## Protein S100-A13 (S100a13) in Mus musculus [P97352] (entries 1 to 185 of 371)

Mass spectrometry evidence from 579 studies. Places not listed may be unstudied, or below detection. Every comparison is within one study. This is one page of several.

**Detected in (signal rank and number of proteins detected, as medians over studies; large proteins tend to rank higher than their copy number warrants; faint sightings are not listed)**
pancreatic cancer cells | rank 150 of 7100 (1 study)
mast cells | rank 250 of 6600 (1 study)
γδT17 cells | rank 270 of 6100 (1 study)
peritoneal macrophages | rank 300 of 6800 (1 study)
astrocytes | rank 390 of 6800 (2 studies, 160 to 610)
Hoxb8-derived macrophages | rank 320 of 4300 (1 study)
glomeruli | rank 490 of 9700 (1 study)
GT1-7 cells | rank 310 of 3700 (1 study)
colonic mucus | rank 210 of 1500 (1 study)
bone marrow neutrophils | rank 360 of 3700 (2 studies, 200 to 520)
cecal submucosal edema | rank 300 of 2100 (1 study)
C2C12 myotubes | rank 440 of 3800 (3 studies, 390 to 600)
glomerulus | rank 480 of 4200 (5 studies, 400 to 2400)
Hepa 1-6 cells | rank 580 of 6100 (2 studies, 450 to 710)
blood basophils | rank 500 of 3700 (1 study)
epididymal white adipose tissue | rank 580 of 4800 (5 studies, 310 to 1600)
hematopoietic stem cells | rank 600 of 4900 (2 studies, 380 to 820)
CD8+ T cells | rank 700 of 6500 (12 studies, middle half 580 to 2300)
splenic red pulp macrophages | rank 700 of 6400 (1 study)
thymus | rank 790 of 7800 (3 studies, 620 to 1400)
activated splenocytes | rank 650 of 5000 (1 study)
femur | rank 580 of 3700 (2 studies, 440 to 710)
aorta | rank 570 of 3600 (5 studies, 370 to 1000)
liver sinusoidal endothelial cells | rank 770 of 6500 (1 study)
bEnd.3 cells | rank 710 of 5300 (2 studies, 680 to 740)
ovary | rank 760 of 5900 (1 study)
heart endothelial cells | rank 280 of 820 (1 study)
type II pneumocytes | rank 400 of 1600 (1 study)
forebrain | rank 870 of 7600 (1 study)
forearm bone | rank 800 of 6400 (1 study)
hepatoma cells | rank 950 of 8600 (1 study)
peritoneal exudate cells | rank 720 of 4700 (1 study)
pelvis | rank 820 of 6100 (1 study)
lung adenocarcinoma cells | rank 780 of 5500 (1 study)
calvarial osteoblasts | rank 740 of 4800 (1 study)
microglia | rank 830 of 6100 (8 studies, middle half 620 to 1300)
CD4+ T cells | rank 830 of 6100 (9 studies, middle half 260 to 1200)
brain endothelial cells | rank 660 of 3700 (6 studies, 290 to 1300)
right ventricle | rank 770 of 4900 (3 studies, 740 to 1000)
Hoxb8-derived neutrophils | rank 690 of 3900 (1 study)
gonadal white adipocytes | rank 1000 of 7600 (1 study)
circle of Willis | rank 720 of 4000 (1 study)
lung | rank 840 of 5000 (19 studies, middle half 750 to 1400)
sciatic nerve | rank 950 of 6400 (5 studies, 780 to 1700)
skin fibroblasts | rank 880 of 5400 (1 study)
BV-2 cells | rank 950 of 6000 (5 studies, 880 to 3000)
T cells | rank 890 of 5100 (4 studies, 650 to 2500)
NCU10K cells | rank 770 of 3600 (1 study)
tendon | rank 710 of 3000 (2 studies, 560 to 860)
brown adipose tissue | rank 860 of 4300 (11 studies, middle half 420 to 1300)
spleen T cells | rank 760 of 3300 (1 study)
visceral adipose tissue | rank 1000 of 6300 (2 studies, 230 to 1900)
preosteoclasts | rank 990 of 5600 (1 study)
macrophages | rank 990 of 5500 (2 studies, 500 to 1500)
pericytes | rank 960 of 5000 (1 study)
activated T cells | rank 650 of 2300 (1 study)
left ventricle | rank 980 of 4900 (4 studies, 750 to 1000)
cerebral microvessels | rank 680 of 2300 (1 study)
pancreatic cancer organoids | rank 1000 of 5100 (1 study)
Paneth cells (Mus musculus with Salmonella enterica) | rank 960 of 4600 (1 study)
spinal cord stem cell cultures | rank 1200 of 7700 (1 study)
gonadal white adipose tissue | rank 460 of 1000 (1 study)
cytotoxic T cells | rank 1200 of 6600 (5 studies, 690 to 1400)
skeletal muscle endothelial cells | rank 410 of 810 (1 study)
Paneth cells | rank 990 of 4600 (1 study)
synovial fluid | rank 660 of 2000 (1 study)
colon | rank 940 of 4000 (8 studies, middle half 860 to 1100)
liver-recruited macrophages | rank 1000 of 4600 (1 study)
renal proximal tubule cells | rank 700 of 2000 (1 study)
saliva | rank 820 of 2700 (1 study)
E0771 cells | rank 1200 of 6000 (1 study)
lung endothelial cells | rank 480 of 900 (1 study)
AML cells | rank 1200 of 5600 (1 study)
back skin dermis | rank 700 of 1900 (1 study)
dorsal root ganglion | rank 1400 of 7900 (3 studies, 1200 to 1600)
intestine | rank 1300 of 6000 (4 studies, 700 to 1500)
peripheral nerve | rank 890 of 2900 (1 study)
jejunum | rank 1200 of 5400 (3 studies, 430 to 1400)
cerebellum | rank 1300 of 5700 (6 studies, 570 to 2500)
glomerular endothelial cells | rank 1100 of 4000 (1 study)
spinal cord | rank 970 of 3400 (4 studies, 550 to 1200)
bone marrow-derived macrophages (Mus musculus with Mycobacterium avium) | rank 780 of 2100 (1 study)
subcutaneous adipose tissue | rank 1300 of 6200 (2 studies, 210 to 2500)
cortical GFP-negative cells | rank 1100 of 3900 (2 studies)
hepatocytes | rank 1200 of 5300 (4 studies, 590 to 3900)
bone marrow-derived macrophages | rank 1100 of 4300 (12 studies, middle half 770 to 1700)
muscle-tendon junction | rank 1000 of 3400 (1 study)
ventral tegmental area | rank 990 of 3200 (1 study)
ear dermis | rank 780 of 2000 (1 study)
right atrium | rank 1300 of 5500 (2 studies, 1200 to 1400)
peritoneal mast cells | rank 1200 of 4700 (1 study)
hypothalamus | rank 1400 of 6200 (6 studies, 1100 to 1600)
spleen | rank 1400 of 6100 (11 studies, middle half 810 to 1600)
hematopoietic progenitor cells | rank 1500 of 6600 (1 study)
pancreatic ductal adenocarcinoma xenograft (Homo sapiens with Mus musculus) | rank 960 of 2800 (1 study)
cortico-hippocampal neurons | rank 1100 of 3800 (1 study)
naive CD4+ T cells | rank 1000 of 3100 (1 study)
3T3-L1 adipocytes | rank 860 of 2200 (1 study)
heart left ventricle | rank 1100 of 3500 (6 studies, 620 to 3600)
bone marrow | rank 1200 of 4400 (4 studies, 720 to 4100)
subcutaneous white adipose tissue | rank 1400 of 6100 (3 studies, 630 to 4100)
flexor digitorum brevis muscle | rank 760 of 1700 (1 study)
NIH-3T3 cells | rank 1300 of 4600 (6 studies, 1100 to 3200)
bone marrow-derived dendritic cells (Mus musculus with Murine coronavirus) | rank 960 of 2600 (1 study)
bone marrow inflammatory monocytes | rank 1500 of 6700 (1 study)
granulosa cells | rank 1100 of 3200 (1 study)
preMegE bone marrow progenitors | rank 1200 of 4200 (1 study)
blood myeloid cells | rank 1500 of 6000 (1 study)
cardiomyocytes | rank 1500 of 5800 (2 studies, 1300 to 1600)
immortalized macrophages | rank 1400 of 4900 (1 study)
heart | rank 1200 of 3900 (27 studies, middle half 770 to 1600)
bone marrow monocytes | rank 1200 of 4100 (1 study)
stomach | rank 1700 of 8000 (2 studies, 1700 to 1800)
T-cell blasts | rank 1300 of 4100 (1 study)
RAW264.7 cells | rank 1400 of 5100 (4 studies, 1200 to 1600)
hippocampal CA pyramidal cell layer | rank 1200 of 3800 (1 study)
C2C12 myoblasts | rank 820 of 1700 (1 study)
bone marrow-derived dendritic cells | rank 1100 of 2900 (2 studies, 730 to 1400)
cerebral cortex | rank 1600 of 6300 (11 studies, middle half 1300 to 2600)
reticulocytes | rank 920 of 2000 (1 study)
embryonic fibroblasts | rank 1500 of 5100 (20 studies, middle half 1200 to 2100)
skeletal muscle | rank 1200 of 3600 (13 studies, middle half 1100 to 1400)
adipose tissue | rank 1700 of 6500 (1 study)
cecum | rank 1400 of 4200 (1 study)
BMA3.1A7 cells | rank 1600 of 5500 (1 study)
soleus muscle | rank 1200 of 3300 (4 studies, 430 to 2200)
colon epithelial cells | rank 1700 of 6800 (3 studies, 1300 to 3700)
left atrium | rank 1500 of 5300 (2 studies, 1400 to 1600)
liver | rank 1500 of 5200 (66 studies, middle half 1100 to 2100)
brain | rank 1600 of 5700 (32 studies, middle half 1400 to 2200)
diaphragm | rank 1700 of 6100 (1 study)
small intestine | rank 1800 of 6900 (1 study)
calvaria | rank 1400 of 4600 (1 study)
inhibitory forebrain neurons | rank 1300 of 3800 (1 study)
suprachiasmatic nucleus | rank 840 of 1500 (1 study)
skin | rank 1100 of 2700 (3 studies, 560 to 1400)
sublingual gland | rank 1400 of 3900 (1 study)
MutuDC cells | rank 1800 of 6400 (1 study)
cortex | rank 1400 of 4200 (3 studies, 500 to 2000)
prostate | rank 1200 of 3100 (2 studies, 850 to 1600)
immortalized bone marrow-derived macrophages | rank 1500 of 4400 (5 studies, 1400 to 2500)
pancreatic epithelial cells | rank 1700 of 5400 (1 study)
natural killer cells | rank 1600 of 4600 (1 study)
pancreatic islets | rank 1700 of 5700 (4 studies, 1100 to 2200)
bronchoalveolar lavage fluid | rank 1000 of 1900 (2 studies, 330 to 1700)
small cell lung cancer cells | rank 1800 of 5700 (1 study)
fibroblasts | rank 1900 of 6400 (2 studies, 1800 to 1900)
hippocampal slice culture | rank 970 of 1700 (1 study)
intestinal epithelial cells | rank 2000 of 7300 (1 study)
iKras PDAC cells | rank 1700 of 5100 (1 study)
dentate gyrus granule cell layer | rank 1400 of 3700 (1 study)
hippocampus | rank 1600 of 4800 (31 studies, middle half 1100 to 2200)
nucleus accumbens | rank 1000 of 1900 (1 study)
striatum | rank 1700 of 5200 (6 studies, 770 to 2600)
TtT/GF cells | rank 1100 of 2000 (1 study)
lung neutrophils | rank 1500 of 4000 (2 studies, 400 to 2600)
trachea | rank 860 of 1300 (1 study)
kidney | rank 1800 of 5600 (14 studies, middle half 1700 to 2200)
cardiac outflow tract | rank 2000 of 6200 (1 study)
kidney glomerulus | rank 2300 of 8800 (1 study)
primary hepatocytes | rank 1800 of 4900 (2 studies, 910 to 2600)
extensor digitorum longus muscle | rank 1000 of 1600 (1 study)
ileum | rank 1600 of 3800 (2 studies, 370 to 2800)
lung tumor | rank 1800 of 5000 (2 studies, 960 to 2700)
Th17 cells | rank 1800 of 4600 (2 studies, 1000 to 2500)
quadriceps muscle | rank 1800 of 4700 (2 studies, 1700 to 1900)
intestinal crypts | rank 1700 of 4100 (1 study)
Hoxb8-FL cells | rank 1400 of 2600 (1 study)
spleen B cells | rank 2000 of 5300 (1 study)
AML12 cells | rank 1700 of 4100 (3 studies, 1500 to 3200)
preCFU-E bone marrow progenitors | rank 1800 of 4400 (1 study)
marginal zone B cells | rank 1900 of 4900 (1 study)
CLU177 cells | rank 1800 of 4100 (1 study)
splenic marginal zone B cells | rank 1900 of 4900 (1 study)
cortical astrocytes | rank 2200 of 6500 (1 study)
primary myoblasts | rank 2200 of 6000 (1 study)
cultured microglia | rank 2400 of 7000 (1 study)
submandibular gland | rank 1700 of 3900 (1 study)
pluripotent stem cells | rank 2400 of 7000 (1 study)
leukemia stem cells | rank 2200 of 6100 (2 studies, 660 to 3800)
monocytic MDSCs | rank 1200 of 1900 (1 study)
distal colon | rank 2200 of 6000 (1 study)
motor cortex | rank 1300 of 2100 (1 study)
muscle stem cells | rank 2200 of 5900 (2 studies, 760 to 3700)
proximal colon | rank 2300 of 5900 (1 study)